## Small molecules identified in root exudates of hydroponically grown slender wild oat (Avena barbata) across development

Avena barbata, a wild annual oat, was grown in hydroponic solution, and the compounds its roots released into the solution were collected at four developmental stages, from 3 to 12 weeks. The exudates were analysed by liquid chromatography with tandem mass spectrometry in positive ion mode. Compounds were named by matching fragment spectra to reference libraries, which favours small polar molecules that ionise well.

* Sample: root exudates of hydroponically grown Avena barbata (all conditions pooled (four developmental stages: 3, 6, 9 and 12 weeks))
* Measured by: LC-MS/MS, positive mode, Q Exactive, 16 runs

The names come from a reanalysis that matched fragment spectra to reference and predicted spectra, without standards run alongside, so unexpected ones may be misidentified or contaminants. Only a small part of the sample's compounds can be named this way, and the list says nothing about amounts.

* 4-Guanidinobutanoic acid: seen in 14 of 16 runs
* Arginine: seen in 13 of 16 runs
* Dimethylarginine: seen in 13 of 16 runs
* Glutamic acid: seen in 13 of 16 runs
* Val-Glu: seen in 13 of 16 runs
* N6,N6,N6-Trimethyllysine: seen in 12 of 16 runs
* Allantoic acid: seen in 11 of 16 runs
* Glutamine: seen in 11 of 16 runs
* Methionine: seen in 9 of 16 runs
* S-Methylmethionine: seen in 9 of 16 runs
* Citrulline: seen in 8 of 16 runs
* Thr-Phe: seen in 8 of 16 runs
* Tyrosine: seen in 8 of 16 runs
* Valylproline: seen in 8 of 16 runs
* Ala-Ala-Ala: seen in 5 of 16 runs
* N-Methylanthranilic acid: seen in 3 of 16 runs
* Valylphenylalanine: seen in 3 of 16 runs
* Methionine sulfoxide: seen in 2 of 16 runs
* Thymidine: seen in 2 of 16 runs
* Thymine: seen in 2 of 16 runs

Most of the identified compounds are nitrogen-rich: free amino acids such as arginine, glutamate and glutamine, arginine derivatives including citrulline and 4-guanidinobutanoic acid, short peptides, and the ureide allantoic acid from purine breakdown. S-methylmethionine, a methionine derivative made by plants, was identified in about half of the runs. These are library matches rather than confirmed structures, and the list is not ranked by amount.